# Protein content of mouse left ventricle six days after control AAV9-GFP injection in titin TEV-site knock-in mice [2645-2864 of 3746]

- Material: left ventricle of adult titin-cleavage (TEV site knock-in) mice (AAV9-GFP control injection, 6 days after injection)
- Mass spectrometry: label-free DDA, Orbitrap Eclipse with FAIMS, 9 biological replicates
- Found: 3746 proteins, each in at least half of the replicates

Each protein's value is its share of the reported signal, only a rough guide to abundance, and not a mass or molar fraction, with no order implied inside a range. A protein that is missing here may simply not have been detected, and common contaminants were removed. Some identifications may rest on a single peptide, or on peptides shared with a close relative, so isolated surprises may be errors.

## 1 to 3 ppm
Gene	Name
4931406C07Rik	RIKEN cDNA 4931406C07 gene
Abhd14b	Protein ABHD14B
Acaca	Acetyl-CoA carboxylase 1
Acox3	Peroxisomal acyl-coenzyme A oxidase 3
Adam10	Disintegrin and metalloproteinase domain-containing protein 10
Agap1	Arf-GAP with GTPase, ANK repeat and PH domain-containing protein 1
Agap3	Arf-GAP with GTPase, ANK repeat and PH domain-containing protein 3
Aifm2	Ferroptosis suppressor protein 1
Alg2	Alpha-1,3/1,6-mannosyltransferase ALG2
Anapc1	Anaphase-promoting complex subunit 1
Ankh	Mineralization regulator ANKH
Ankrd13a	Ankyrin repeat domain-containing protein 13A
Ap1m1	AP-1 complex subunit mu-1
Arfgap1	ADP-ribosylation factor GTPase-activating protein 1
Arsa	Arylsulfatase A
Asap2	Arf-GAP with SH3 domain, ANK repeat and PH domain-containing protein 2
Bak1	Bak1 protein
Bid	BH3-interacting domain death agonist
Btnl9	Butyrophilin-like protein 9
C8g	Complement component C8 gamma chain
Cavin2	Caveolae-associated protein 2
Ccdc127	Coiled-coil domain-containing protein 127
Cdc16	Cell division cycle protein 16 homolog
Cdc42bpb	Serine/threonine-protein kinase MRCK beta
Cfap65	Cilia- and flagella-associated protein 65
Cfhr4	Complement factor H-related 4
Chid1	Chitinase domain-containing protein 1
Ciao3	Cytosolic iron-sulfur assembly component 3
Ckmt1	Creatine kinase U-type, mitochondrial
Clint1	Clathrin interactor 1
Clu	Clusterin
Commd1b	COMM domain-containing protein 1
Cpsf7	Cleavage and polyadenylation specificity factor subunit 7
Cryl1	Lambda-crystallin homolog
Csl	Citrate synthase
Cstb	Cystatin-B
Ctbp2	C-terminal-binding protein 2
Ctsf	Cathepsin F
Cygb	Cytoglobin
Cyp20a1	Cytochrome P450 20A1
Dach2	Dachshund homolog 2
Denr	Density-regulated protein
Dnajb11	DnaJ homolog subfamily B member 11
Dnm1	Dynamin-1
Dock9	Dedicator of cytokinesis protein 9
Dok7	Protein Dok-7
Dpp9	Dipeptidyl peptidase 9
Dynll2	Dynein light chain 2, cytoplasmic
E0CYV9	Uncharacterized protein C4orf54 homolog
Ecd	Protein ecdysoneless homolog
Echdc1	Ethylmalonyl-CoA decarboxylase
Ecm1	Extracellular matrix protein 1
Eef1e1	Eukaryotic translation elongation factor 1 epsilon-1
Enpp1	Ectonucleotide pyrophosphatase/phosphodiesterase family member 1
Enpp6	Choline-specific glycerophosphodiester phosphodiesterase
Exoc7	Exocyst complex component 7
F11r	Junctional adhesion molecule A
Fam114a1	Protein Noxp20
Fbln1	Fibulin-1
Fbxo6	F-box only protein 6
Fhit	Bis(5'-adenosyl)-triphosphatase
Fuca2	Plasma alpha-L-fucosidase
Gatb	Glutamyl-tRNA(Gln) amidotransferase subunit B, mitochondrial
Gbp7	Guanylate-binding protein 7
Golgb1	Golgi autoantigen, golgin subfamily b, macrogolgin 1
Gp1ba	Platelet glycoprotein Ib alpha chain
Gpc6	Glypican-6
Gpt2	Alanine aminotransferase 2
Habp4	Intracellular hyaluronan-binding protein 4
Hexb	Beta-hexosaminidase subunit beta
Hnrnpll	Heterogeneous nuclear ribonucleoprotein L-like
Homer1	Homer protein homolog 1
Hsdl1	Inactive hydroxysteroid dehydrogenase-like protein 1
Htatsf1	17S U2 SnRNP complex component HTATSF1
Hypk	Huntingtin-interacting protein K
Ighv1-55	Immunoglobulin heavy variable 1-55
Igkv12-98	Immunoglobulin kappa variable 12-98
Ist1	IST1 homolog
Itga1	Integrin alpha-1
Itih5	Inter-alpha-trypsin inhibitor heavy chain H5
Kank1	KN motif and ankyrin repeat domains 1
Kctd18	Potassium channel tetramerisation domain-containing 18
Kif21a	Kinesin-like protein KIF21A
Kifbp	KIF-binding protein
Krt8	Keratin, type II cytoskeletal 8
Lifr	Leukemia inhibitory factor receptor
Lima1	LIM domain and actin-binding protein 1
Lims2	LIM and senescent cell antigen-like-containing domain protein 2
Lrrc47	Leucine-rich repeat-containing protein 47
Luc7l3	Luc7-like protein 3
Mapk9	Mitogen-activated protein kinase 9
Mbl2	Mannose-binding protein C
Mbnl1	Muscleblind-like protein 1
Meak7	MTOR-associated protein MEAK7
Minpp1	Multiple inositol polyphosphate phosphatase 1
Mndal	Myeloid cell nuclear differentiation antigen-like protein
Mon2	Protein MON2 homolog
Mrm3	rRNA methyltransferase 3, mitochondrial
Mrpl12	Large ribosomal subunit protein bL12m
Mrpl51	Large ribosomal subunit protein mL51
Mrps12	28S ribosomal protein S12, mitochondrial
Mrps25	Small ribosomal subunit protein mS25
Mtatp6	ATP synthase F(0) complex subunit a
Mto1	5-taurinomethyluridine-[tRNA] synthase subunit MTO1, mitochondrial
Mup7	Major urinary protein 7
Mydgf	Myeloid-derived growth factor
Myo6	Unconventional myosin-6
Naaa	Ceramidase
Nagk	N-acetyl-D-glucosamine kinase
Ndc1	Nucleoporin NDC1
Nek7	Serine/threonine-protein kinase Nek7
Nelfe	Negative elongation factor E
Niban2	Protein Niban 2
Nrxn1	Neurexin-1
Nub1	NEDD8 ultimate buster 1
Nudcd3	NudC domain-containing protein 3
Nudt21	Cleavage and polyadenylation specificity factor subunit 5
Nudt9	ADP-ribose pyrophosphatase, mitochondrial
Nup214	Nuclear pore complex protein Nup214
Oprm1	Mu opioid receptor mMOR-1R1
Parp4	Protein mono-ADP-ribosyltransferase PARP4
Pcna	Proliferating cell nuclear antigen
Pctp	Phosphatidylcholine transfer protein
Pdcd10	Programmed cell death protein 10
Pde3a	cGMP-inhibited 3',5'-cyclic phosphodiesterase 3A
Pdia5	Protein disulfide-isomerase A5
Pdk3	[Pyruvate dehydrogenase (acetyl-transferring)] kinase isozyme 3, mitochondrial
Pef1	Peflin
Pex5	Peroxisomal targeting signal 1 receptor
Pfn2	Profilin-2
Pglyrp2	N-acetylmuramoyl-L-alanine amidase
Phldb1	Pleckstrin homology-like domain family B member 1
Pik3cb	Phosphatidylinositol 4,5-bisphosphate 3-kinase catalytic subunit beta isoform
Pip4p2	Type 2 phosphatidylinositol 4,5-bisphosphate 4-phosphatase
Pithd1	PITH domain-containing protein 1
Plcg1	1-phosphatidylinositol 4,5-bisphosphate phosphodiesterase gamma-1
Polr2b	DNA-directed RNA polymerase II subunit RPB2
Pon1	Paraoxonase
Ppp2r5e	Serine/threonine-protein phosphatase 2A 56 kDa regulatory subunit epsilon isoform
Ppp4r3a	Serine/threonine-protein phosphatase 4 regulatory subunit 3A
Pptc7	Protein phosphatase PTC7 homolog
Prkag2	5'-AMP-activated protein kinase subunit gamma-2
Psmb9	Proteasome subunit beta
Psmf1	Proteasome inhibitor PI31 subunit
Psmg1	Proteasome assembly chaperone 1
Ptgs1	Prostaglandin G/H synthase 1
Ptrhd1	Putative peptidyl-tRNA hydrolase PTRHD1
Pxdn	Peroxidasin homolog
Q9CWB7	Glutaredoxin-like protein C5orf63 homolog
Rabggtb	Geranylgeranyl transferase type-2 subunit beta
Relch	RAB11-binding protein RELCH
Rgl2	Ral guanine nucleotide dissociation stimulator-like 2
Rhd	Blood group Rh(D) polypeptide
Rmdn2	Regulator of microtubule dynamics protein 2
Rpe	Ribulose-phosphate 3-epimerase
Rps15a	Small ribosomal subunit protein uS8
Rps21	Small ribosomal subunit protein eS21
Rragc	Ras-related GTP-binding protein C
Rusf1	RUS family member 1
Sco1	Protein SCO1 homolog, mitochondrial
Scrib	Protein scribble homolog
Scrn1	Secernin-1
Sec14l2	SEC14-like protein 2
Sec23ip	SEC23-interacting protein
Sec24a	Protein transport protein Sec24A
Sec61a2	Protein transport protein Sec61 subunit alpha isoform 2
Selenoo	Protein adenylyltransferase SelO, mitochondrial
Sfxn3	Sideroflexin-3
Sirt4	NAD-dependent protein lipoamidase sirtuin-4, mitochondrial
Slc25a15	Mitochondrial ornithine transporter 1
Slc27a4	Long-chain fatty acid transport protein 4
Smtnl2	Smoothelin-like protein 2
Snap47	Synaptosomal-associated protein 47
Snrpa1	U2 small nuclear ribonucleoprotein A'
Snrpd2	Small nuclear ribonucleoprotein Sm D2
Sp100	Nuclear autoantigen Sp-100
Spata5	Vesicle-fusing ATPase
Srpk3	SRSF protein kinase 3
Srrt	Serrate RNA effector molecule homolog
Stambp	STAM-binding protein
Stxbp3	Syntaxin-binding protein 3
Sync	Syncoilin
Tanc2	Protein TANC2
Tapbp	Tapasin
Tbc1d17	TBC1 domain family member 17
Tbcd	Tubulin-specific chaperone D
Tbl2	Transducin beta-like protein 2
Thtpa	Thiamine-triphosphatase
Tmem9b	Transmembrane protein 9B
Tnc	Tenascin
Tnfaip2	Tumor necrosis factor alpha-induced protein 2
Trappc13	Trafficking protein particle complex subunit 13
Trappc8	Trafficking protein particle complex 8
Trim3	Tripartite motif-containing protein 3
Trim63	E3 ubiquitin-protein ligase TRIM63
Trip6	Thyroid receptor-interacting protein 6
Trmt1l	TRMT1-like protein
Trmu	Mitochondrial tRNA-specific 2-thiouridylase 1
Trnt1	CCA tRNA nucleotidyltransferase 1, mitochondrial
Tsnax	Translin-associated protein X
Ttc39b	Tetratricopeptide repeat protein 39B
Tubg1	Tubulin gamma-1 chain
Txnip	Thioredoxin-interacting protein
U2af1	Splicing factor U2AF 35 kDa subunit
Uba7	Ubiquitin-like modifier-activating enzyme 7
Ube2i	SUMO-conjugating enzyme UBC9
Ubtf	Nucleolar transcription factor 1
Uckl1	Uridine-cytidine kinase-like 1
Ufd1	Ubiquitin recognition factor in ER-associated degradation protein 1
Ufl1	E3 UFM1-protein ligase 1
Ufsp2	Ufm1-specific protease 2
Uprt	Uracil phosphoribosyltransferase homolog
Usp10	Ubiquitin carboxyl-terminal hydrolase 10
Usp19	Ubiquitin carboxyl-terminal hydrolase 19
Vmp1	Vacuole membrane protein 1
Vps37b	Vacuolar protein sorting-associated protein 37B
Xpnpep3	Xaa-Pro aminopeptidase 3
Xpo5	Exportin-5
Zc3h7b	Zinc finger CCCH type-containing 7B
Zfp512	Zinc finger protein 512